Title: Proteome of mouse bone marrow-derived macrophages, pooled across TPCA-1 and TNF-α conditions [1-395 of 3561]

Macrophages were differentiated from mouse bone marrow and grown in culture. Some were treated with TPCA-1, a small-molecule inhibitor of the kinase IKKβ, and stimulated with the inflammatory cytokine TNF-α for 24 hours; others served as controls. IKKβ activates NF-κB, which primes the NLRP3 inflammasome, and the study proposes that IKKβ also binds NLRP3 directly. This ranking combines all conditions and reflects what these cells contain in general, not the effect of any one treatment.

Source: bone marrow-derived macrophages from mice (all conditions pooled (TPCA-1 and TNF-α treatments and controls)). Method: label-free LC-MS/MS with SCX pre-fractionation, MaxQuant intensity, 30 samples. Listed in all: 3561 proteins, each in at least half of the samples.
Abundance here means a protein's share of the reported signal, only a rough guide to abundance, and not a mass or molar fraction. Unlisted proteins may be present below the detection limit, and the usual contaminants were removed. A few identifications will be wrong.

Gene name	Protein	Abundance (ppm)
Psap	Prosaposin	82000
Actb	Actin, cytoplasmic 1	77000
Vim	Vimentin	32000
H2bc7/H2bc12/Hist1h2bp/…	Histone H2B type 1-F/J/L	22000
Prdx1	Peroxiredoxin-1	21000
Hspa5	Endoplasmic reticulum chaperone BiP	15000
Ctsd	Cathepsin D	15000
Hspa8	Heat shock cognate 71 kDa protein	9200
Atp5f1b	ATP synthase F(1) complex catalytic subunit beta, mitochondrial	9000
Ctsb	Cathepsin B	8800
Calr	Calreticulin	8700
Pdia3	Protein disulfide-isomerase A3	8600
Lyz2	Lysozyme C-2	8500
Cfl1	Cofilin-1	7900
Gapdh	Glyceraldehyde-3-phosphate dehydrogenase	7900
Eef1a1	Elongation factor 1-alpha 1	7700
Npc2	NPC intracellular cholesterol transporter 2	7700
Hsp90b1	Endoplasmin	7300
Lamp1	Lysosome-associated membrane glycoprotein 1	7000
Anpep	Aminopeptidase N	7000
Ctsz	Cathepsin Z	6600
Atp5f1a	ATP synthase F(1) complex subunit alpha, mitochondrial	6500
Lcp1	Plastin-2	6400
Mdh2	Malate dehydrogenase, mitochondrial	6400
Myh9	Myosin-9	6300
P4hb	Protein disulfide-isomerase	6000
H3-3a/H3c2/H3c1/…	Histone H3.3	6000
Plec	Plectin	6000
H4c1	Histone H4	5900
Anxa2	Annexin A2	5700
Hexb	Beta-hexosaminidase subunit beta	5600
Aldoa	Fructose-bisphosphate aldolase A	5400
Lamp2	Lysosome-associated membrane glycoprotein 2	5300
Flna	Filamin-A	5300
Fabp5	Fatty acid-binding protein 5	5300
H1-2	Histone H1.2	5300
Lmna	Prelamin-A/C	4800
Eno1	Alpha-enolase	4700
Hspd1	60 kDa heat shock protein, mitochondrial	4600
Msn	Moesin	4500
Hspe1	10 kDa heat shock protein, mitochondrial	4500
Pkm	Pyruvate kinase PKM	4300
Tln1	Talin-1	4300
Aldh2	Aldehyde dehydrogenase, mitochondrial	4100
Ahnak	AHNAK nucleoprotein	3900
Rab7a	Ras-related protein Rab-7a	3800
Gns	N-acetylglucosamine-6-sulfatase	3700
H2ac20/Hist2h2aa1	Histone H2A type 2-C	3700
Ppia	Peptidyl-prolyl cis-trans isomerase A	3600
Hexa	Beta-hexosaminidase subunit alpha	3600
Hsp90ab1	Heat shock protein HSP 90-beta	3500
Cap1	Adenylyl cyclase-associated protein 1	3200
Cd68	Macrosialin	3200
Grn	Progranulin	3200
Lgals1	Galectin-1	3000
Iqgap1	Ras GTPase-activating-like protein IQGAP1	3000
Anxa5	Annexin A5	3000
Hspa9	Stress-70 protein, mitochondrial	3000
Tpm3-rs7	Tropomyosin 3, related sequence 7	3000
Glud1	Glutamate dehydrogenase 1, mitochondrial	2900
Pgk1	Phosphoglycerate kinase 1	2900
Tkt	Transketolase	2800
Myl6	Myosin light polypeptide 6	2700
Anxa1	Annexin A1	2700
Nme2	Nucleoside diphosphate kinase B	2600
Slc25a5	ADP/ATP translocase 2	2500
Eef2	Elongation factor 2	2500
Cndp2	Cytosolic non-specific dipeptidase	2400
Prdx4	Peroxiredoxin-4	2400
Capzb	F-actin-capping protein subunit beta	2400
Cltc	Clathrin heavy chain 1	2400
Gusb	Beta-glucuronidase	2300
Atp6v1a	V-type proton ATPase catalytic subunit A	2300
Cat	Catalase	2300
Cd36	Platelet glycoprotein 4	2200
Gm2a	Ganglioside GM2 activator	2200
Sod2	Superoxide dismutase [Mn], mitochondrial	2200
Ldha	L-lactate dehydrogenase A chain	2200
Scpep1	Retinoid-inducible serine carboxypeptidase	2100
Pdia4	Protein disulfide-isomerase A4	2100
Ywhaz	14-3-3 protein zeta/delta	2000
Ppib	Peptidyl-prolyl cis-trans isomerase B	2000
Cotl1	Coactosin-like protein	2000
Aco2	Aconitate hydratase, mitochondrial	2000
Arpc2	Actin-related protein 2/3 complex subunit 2	2000
Hnrnpa2b1	Heterogeneous nuclear ribonucleoproteins A2/B1	2000
Akr1a1	Aldo-keto reductase family 1 member A1	1900
Ywhae	14-3-3 protein epsilon	1900
Atp6v1b2	V-type proton ATPase subunit B, brain isoform	1900
Gnb1	Guanine nucleotide-binding protein G(I)/G(S)/G(T) subunit beta-1	1900
Actr3	Actin-related protein 3	1800
Capg	Macrophage-capping protein	1800
Tpi1	Triosephosphate isomerase	1800
Ctsa	Lysosomal protective protein	1800
Vat1	Synaptic vesicle membrane protein VAT-1 homolog	1700
Sgpl1	Sphingosine-1-phosphate lyase 1	1700
Rnh1	Ribonuclease inhibitor	1700
Arpc1b	Actin-related protein 2/3 complex subunit 1B	1700
Pfn1	Profilin-1	1600
Rab1a	Ras-related protein Rab-1A	1600
Ctss	Cathepsin S	1600
Tubb4b/Tubb4a	Tubulin beta-4B chain	1500
Tuba1b/Tuba1a/Tuba1c/…	Tubulin alpha-1B chain	1500
Vdac2	Non-selective voltage-gated ion channel VDAC2	1500
Rac2	Ras-related C3 botulinum toxin substrate 2	1500
Rap1b	Ras-related protein Rap-1b	1500
Ncl	Nucleolin	1500
Actr2	Actin-related protein 2	1400
Ywhag	14-3-3 protein gamma	1400
Lgals3	Galectin-3	1400
Eif4a1	Eukaryotic initiation factor 4A-I	1400
Oxct1	Succinyl-CoA:3-ketoacid coenzyme A transferase 1, mitochondrial	1400
Lipa	Lysosomal acid lipase/cholesteryl ester hydrolase	1400
Anxa4	Annexin A4	1400
Rhog	Rho-related GTP-binding protein RhoG	1400
Ctsc	Dipeptidyl peptidase 1	1400
Rrbp1	Ribosome-binding protein 1	1300
Esd	S-formylglutathione hydrolase	1300
Tagln2	Transgelin-2	1300
Npm1	Nucleophosmin	1300
Sdha	Succinate dehydrogenase [ubiquinone] flavoprotein subunit, mitochondrial	1300
Vcp	Transitional endoplasmic reticulum ATPase	1300
Gsn	Gelsolin	1300
Got2	Aspartate aminotransferase, mitochondrial	1300
Ftl1	Ferritin light chain 1	1300
Cycs	Cytochrome c, somatic	1300
H1-4	Histone H1.4	1200
Itgb2	Integrin beta-2	1200
Pgd	6-phosphogluconate dehydrogenase, decarboxylating	1200
Pdia6	Protein disulfide-isomerase A6	1200
Erp29	Endoplasmic reticulum resident protein 29	1200
Myof	Myoferlin	1200
Hyou1	Hypoxia up-regulated protein 1	1200
Etfa	Electron transfer flavoprotein subunit alpha, mitochondrial	1200
Atp1a1	Sodium/potassium-transporting ATPase subunit alpha-1	1200
Idh2	Isocitrate dehydrogenase [NADP], mitochondrial	1200
Rab11b/Rab11a	Ras-related protein Rab-11B	1200
Hnrnpu	Heterogeneous nuclear ribonucleoprotein U	1200
Gdi2	Rab GDP dissociation inhibitor beta	1200
Rpl6	Large ribosomal subunit protein eL6	1200
Hadha	Trifunctional enzyme subunit alpha, mitochondrial	1100
Eea1	Early endosome antigen 1	1100
Gnai2	Guanine nucleotide-binding protein G(i) subunit alpha-2	1100
Dync1h1	Cytoplasmic dynein 1 heavy chain 1	1100
Por	NADPH--cytochrome P450 reductase	1100
Rps3a	Small ribosomal subunit protein eS1	1100
Ran/Rasl2-9	GTP-binding nuclear protein Ran	1100
Actn4	Alpha-actinin-4	1100
Ywhah	14-3-3 protein eta	1100
Atp6v0d1	V-type proton ATPase subunit d 1	1100
Ddx5	Probable ATP-dependent RNA helicase DDX5	1100
Naga	Alpha-N-acetylgalactosaminidase	1100
Lmnb1	Lamin-B1	1100
Cs	Citrate synthase, mitochondrial	1100
Vdac1	Non-selective voltage-gated ion channel VDAC1	1100
Calm3/Calm2/Calm1/…	Calmodulin-3	1100
Esyt1	Extended synaptotagmin-1	1100
Rpl7a	Large ribosomal subunit protein eL8	1100
Sod1	Superoxide dismutase [Cu-Zn]	1000
H1-5	Histone H1.5	1000
Wdr1	WD repeat-containing protein 1	1000
Lrp1	Prolow-density lipoprotein receptor-related protein 1	1000
Hmox1	Heme oxygenase 1	980
Anxa3	Annexin A3	960
Taldo1	Transaldolase	960
Snx2	Sorting nexin-2	960
Coro1a	Coronin-1A	950
B2m	Beta-2-microglobulin	950
Atp2a2	Sarcoplasmic/endoplasmic reticulum calcium ATPase 2	950
Arpc5	Actin-related protein 2/3 complex subunit 5	930
Dpysl2	Dihydropyrimidinase-related protein 2	920
Rpn1	Dolichyl-diphosphooligosaccharide--protein glycosyltransferase subunit 1	920
Canx	Calnexin	920
Rpsa	Small ribosomal subunit protein uS2	920
Acadl	Long-chain specific acyl-CoA dehydrogenase, mitochondrial	920
Hnrnpd	Heterogeneous nuclear ribonucleoprotein D0	910
Hnrnpk	Heterogeneous nuclear ribonucleoprotein K	910
Blvrb	Flavin reductase (NADPH)	900
Cox5a	Cytochrome c oxidase subunit 5A, mitochondrial	880
Rplp0	Large ribosomal subunit protein uL10	870
Pabpc1	Polyadenylate-binding protein 1	860
Naglu	Alpha-N-acetylglucosaminidase	850
Ap2b1	AP-2 complex subunit beta	850
Etfb	Electron transfer flavoprotein subunit beta	850
Hnrnpa3	Heterogeneous nuclear ribonucleoprotein A3	840
Man2b1	Lysosomal alpha-mannosidase	830
Arhgdia	Rho GDP-dissociation inhibitor 1	830
Sh3bgrl3	SH3 domain-binding glutamic acid-rich-like protein 3	820
Pcbp1	Poly(rC)-binding protein 1	820
Mdh1	Malate dehydrogenase, cytoplasmic	810
Phb1	Prohibitin 1	810
Atp6v1e1	V-type proton ATPase subunit E 1	800
Itgam	Integrin alpha-M	790
Fth1	Ferritin heavy chain	780
Pgam1	Phosphoglycerate mutase 1	770
Acta1/Actc1/Actg2/…	Actin, alpha skeletal muscle	770
Rpl23a	Large ribosomal subunit protein uL23	750
Atp5pd	ATP synthase peripheral stalk subunit d, mitochondrial	750
Idh1	Isocitrate dehydrogenase [NADP] cytoplasmic	740
Scp2	Sterol carrier protein 2	740
Atp6v1g1	V-type proton ATPase subunit G 1	730
Rhoa	Transforming protein RhoA	730
Echs1	Enoyl-CoA hydratase, mitochondrial	730
Arpc3	Actin-related protein 2/3 complex subunit 3	730
Mvp	Major vault protein	720
Rab14	Ras-related protein Rab-14	720
Glb1	Beta-galactosidase	720
Arpc4	Actin-related protein 2/3 complex subunit 4	720
Uggt1	UDP-glucose:glycoprotein glucosyltransferase 1	720
Mrc1	Macrophage mannose receptor 1	720
Hcls1	Hematopoietic lineage cell-specific protein	710
Rpl22	Large ribosomal subunit protein eL22	700
Cdc42	Cell division control protein 42 homolog	700
Uba1	Ubiquitin-like modifier-activating enzyme 1	690
Uqcrc2	Cytochrome b-c1 complex subunit 2, mitochondrial	680
Rps25	Small ribosomal subunit protein eS25	680
Cct8	T-complex protein 1 subunit theta	670
Immt	MICOS complex subunit Mic60	670
Lrpap1	Alpha-2-macroglobulin receptor-associated protein	670
Cox4i1	Cytochrome c oxidase subunit 4 isoform 1, mitochondrial	670
Tfap2a	Transcription factor AP-2-alpha	660
Rab6a/Rab6b	Ras-related protein Rab-6A	660
Cox6c	Cytochrome c oxidase subunit 6C	660
Prdx5	Peroxiredoxin-5, mitochondrial	660
Cox5b	Cytochrome c oxidase subunit 5B, mitochondrial	660
Atp6v1c1	V-type proton ATPase subunit C 1	650
Lrrc59	Leucine-rich repeat-containing protein 59	640
Pld4	5'-3' exonuclease PLD4	640
Coro1c	Coronin-1C	640
Txn	Thioredoxin	640
Rps8	Small ribosomal subunit protein eS8	640
Capza2	F-actin-capping protein subunit alpha-2	630
G6pdx	Glucose-6-phosphate 1-dehydrogenase X	630
Rpl8	Large ribosomal subunit protein uL2	620
Rpl5	Large ribosomal subunit protein uL18	620
Rpl14	Large ribosomal subunit protein eL14	620
Atp5if1	ATPase inhibitor, mitochondrial	620
Uqcrc1	Cytochrome b-c1 complex subunit 1, mitochondrial	610
Rpl11	Large ribosomal subunit protein uL5	610
Plbd2	Putative phospholipase B-like 2	610
Dpp7	Dipeptidyl peptidase 2	610
Phb2	Prohibitin-2	610
Hsp90aa1	Heat shock protein HSP 90-alpha	610
Myo1e	Unconventional myosin-Ie	600
Acat1	Acetyl-CoA acetyltransferase, mitochondrial	600
Ywhab	14-3-3 protein beta/alpha	590
Sucla2	Succinate--CoA ligase [ADP-forming] subunit beta, mitochondrial	590
Ptpn6	Tyrosine-protein phosphatase non-receptor type 6	590
Atp5f1c	ATP synthase F(1) complex subunit gamma, mitochondrial	590
Rpl13	Large ribosomal subunit protein eL13	590
Rplp2	Large ribosomal subunit protein P2	590
Pdcd6ip	Programmed cell death 6-interacting protein	590
Marcks	Myristoylated alanine-rich C-kinase substrate	580
Gba1	Lysosomal acid glucosylceramidase	580
Idh3a	Isocitrate dehydrogenase [NAD] subunit alpha, mitochondrial	570
Cct2	T-complex protein 1 subunit beta	570
Rps18	Small ribosomal subunit protein uS13	570
Rps2	Small ribosomal subunit protein uS5	570
Rpl4	Large ribosomal subunit protein uL4	570
Psma7	Proteasome subunit alpha type-7	570
Cct3	T-complex protein 1 subunit gamma	570
Rps14	Small ribosomal subunit protein uS11	570
Atp5po	ATP synthase peripheral stalk subunit OSCP, mitochondrial	570
H2-D1/H2-L	H-2 class I histocompatibility antigen, D-B alpha chain	560
Rab5c	Ras-related protein Rab-5C	560
Uap1l1	UDP-N-acetylhexosamine pyrophosphorylase-like protein 1	550
Prkcsh	Glucosidase 2 subunit beta	550
Shmt2	Serine hydroxymethyltransferase, mitochondrial	550
Hint1	Adenosine 5'-monophosphoramidase HINT1	550
Gstm1	Glutathione S-transferase Mu 1	540
Aldh9a1	4-trimethylaminobutyraldehyde dehydrogenase	540
Anxa6	Annexin A6	540
Cct6a	T-complex protein 1 subunit zeta	540
Fabp4	Fatty acid-binding protein, adipocyte	540
Stx7	Syntaxin-7	540
Rack1	Small ribosomal subunit protein RACK1	540
Eef1g	Elongation factor 1-gamma	540
Rps3	Small ribosomal subunit protein uS3	530
Mpeg1	Macrophage-expressed gene 1 protein	530
Rps19	Small ribosomal subunit protein eS19	520
Ogdh	2-oxoglutarate dehydrogenase complex component E1	520
Hnrnpc	Heterogeneous nuclear ribonucleoproteins C1/C2	520
Prdx2	Peroxiredoxin-2	520
Akr1b1	Aldo-keto reductase family 1 member B1	520
Nsf	Vesicle-fusing ATPase	510
Hadhb	Trifunctional enzyme subunit beta, mitochondrial	510
Tufm	Elongation factor Tu, mitochondrial	510
Tubb5	Tubulin beta-5 chain	500
Gng2	Guanine nucleotide-binding protein G(I)/G(S)/G(O) subunit gamma-2	500
Nucb1	Nucleobindin-1	500
Gpnmb	Transmembrane glycoprotein NMB	500
Rpl7	Large ribosomal subunit protein uL30	500
Hnrnpl	Heterogeneous nuclear ribonucleoprotein L	500
Vwa5a	von Willebrand factor A domain-containing protein 5A	490
Eef1d	Elongation factor 1-delta	490
Cct5	T-complex protein 1 subunit epsilon	490
Dhrs1	Dehydrogenase/reductase SDR family member 1	490
Fh	Fumarate hydratase, mitochondrial	490
Lgals3bp	Galectin-3-binding protein	490
Dld	Dihydrolipoyl dehydrogenase, mitochondrial	480
Snx3	Sorting nexin-3	480
Tpm3	Tropomyosin 3, gamma	480
Cyb5a	Cytochrome b5	480
Psma3	Proteasome subunit alpha type-3	480
Suclg1	Succinate--CoA ligase [ADP/GDP-forming] subunit alpha, mitochondrial	470
Psma4	Proteasome subunit alpha type-4	470
Hspa4	Heat shock 70 kDa protein 4	470
Tcp1	T-complex protein 1 subunit alpha	470
Psma6	Proteasome subunit alpha type-6	460
Clic1	Chloride intracellular channel protein 1	460
Manf	Mesencephalic astrocyte-derived neurotrophic factor	460
Rpl27	Large ribosomal subunit protein eL27	460
S100a4	Protein S100-A4	460
Myo5a	Unconventional myosin-Va	460
Arl8a	ADP-ribosylation factor-like protein 8A	460
Ahnak2	AHNAK nucleoprotein 2	460
Dock2	Dedicator of cytokinesis protein 2	460
Hnrnpm	Heterogeneous nuclear ribonucleoprotein M	450
Atp5f1d	ATP synthase F(1) complex subunit delta, mitochondrial	450
Atp2b1	Plasma membrane calcium-transporting ATPase 1	450
Snx5	Sorting nexin-5	450
Slc25a3	Solute carrier family 25 member 3	450
Rab8a	Ras-related protein Rab-8A	450
Cyb5r3	NADH-cytochrome b5 reductase 3	450
Chil3	Chitinase-like protein 3	450
Psme1	Proteasome activator complex subunit 1	440
Ywhaq	14-3-3 protein theta	440
Kpnb1	Importin subunit beta-1	440
Psma5	Proteasome subunit alpha type-5	440
Atp5pb	ATP synthase peripheral stalk subunit b, mitochondrial	440
Sfpq	Splicing factor, proline- and glutamine-rich	440
Syk	Tyrosine-protein kinase SYK	430
Slc3a2	Amino acid transporter heavy chain SLC3A2	430
Tpp1	Tripeptidyl-peptidase 1	430
Rpl35	Large ribosomal subunit protein uL29	430
Rpl10a	Large ribosomal subunit protein uL1	430
Rps20	Small ribosomal subunit protein uS10	420
Ehd4	EH domain-containing protein 4	420
Cct7	T-complex protein 1 subunit eta	420
Sh3bgrl	Adapter Sh3bgrl	420
Blvra	Biliverdin reductase A	420
Gnpda1	Glucosamine-6-phosphate deaminase 1	420
Uso1	General vesicular transport factor p115	410
Rap2c	Ras-related protein Rap-2c	410
Rpl3	Large ribosomal subunit protein uL3	410
Vapb	Vesicle-associated membrane protein-associated protein B	410
Cstb	Cystatin-B	410
Dlat	Dihydrolipoyllysine-residue acetyltransferase component of pyruvate dehydrogenase complex, mitochondrial	410
Aga	N(4)-(beta-N-acetylglucosaminyl)-L-asparaginase	410
Tpm4	Tropomyosin alpha-4 chain	410
Pdhb	Pyruvate dehydrogenase E1 component subunit beta, mitochondrial	410
Basp1	Brain acid soluble protein 1	410
Hnrnpul2	Heterogeneous nuclear ribonucleoprotein U-like protein 2	410
Eprs1	Bifunctional glutamate/proline--tRNA ligase	400
Hmox2	Heme oxygenase 2	400
Hnrnpab	Heterogeneous nuclear ribonucleoprotein A/B	400
Hk1	Hexokinase-1	400
Plek	Pleckstrin	400
Erh	Enhancer of rudimentary homolog	400
Cct4	T-complex protein 1 subunit delta	400
Rps6	Small ribosomal subunit protein eS6	400
Lsp1	Lymphocyte-specific protein 1	390
Ppp2r1a	Serine/threonine-protein phosphatase 2A 65 kDa regulatory subunit A alpha isoform	390
Elavl1	ELAV-like protein 1	390
Ak2	Adenylate kinase 2, mitochondrial	390
Serpinb6	Serpin B6	380
St13	Hsc70-interacting protein	380
Snd1	Staphylococcal nuclease domain-containing protein 1	370
Myo1c	Unconventional myosin-Ic	370
Rps27a/Uba52/Ubb/…	Ubiquitin-ribosomal protein eS31 fusion protein	370
Fermt3	Fermitin family homolog 3	370
Asah1	Acid ceramidase	370
Itgb1	Integrin beta-1	370
Rps11	Small ribosomal subunit protein uS17	370
Myo1f	Unconventional myosin-If	370
Slc25a24	Mitochondrial adenyl nucleotide antiporter SLC25A24	360
Plekho2	Pleckstrin homology domain-containing family O member 2	360
Ap2m1	AP-2 complex subunit mu	360
Tpr	Nucleoprotein TPR	350
Ap2a2	AP-2 complex subunit alpha-2	350
Dab2	Disabled homolog 2	350
Vdac3	Non-selective voltage-gated ion channel VDAC3	350
Cd63	CD63 antigen	350
Macroh2a1	Core histone macro-H2A.1	350
Ptprc	Receptor-type tyrosine-protein phosphatase C	350
Plxnb2	Plexin-B2	350
Rps12	Small ribosomal subunit protein eS12	350
Macf1	Microtubule-actin cross-linking factor 1, isoforms 1/2/3/4	350
Manba	Beta-mannosidase	340
Dhx9	ATP-dependent RNA helicase A	340
Psmc2	26S proteasome regulatory subunit 7	340
Gla	Alpha-galactosidase A	340
Pnp	Purine nucleoside phosphorylase	340
Hsd17b4	Peroxisomal multifunctional enzyme type 2	340
Numa1	Nuclear mitotic apparatus protein 1	340

Lysosomal proteins rank unusually high, including prosaposin, cathepsins D, B and Z, Lamp1 and Lamp2, Npc2 and both beta-hexosaminidase subunits, as expected for phagocytic macrophages with a large lysosomal compartment. Lysozyme C-2, a classic myeloid marker, and the leukocyte actin-bundling protein plastin-2 also sit near the top, alongside cytoskeletal, chaperone and glycolytic housekeeping proteins.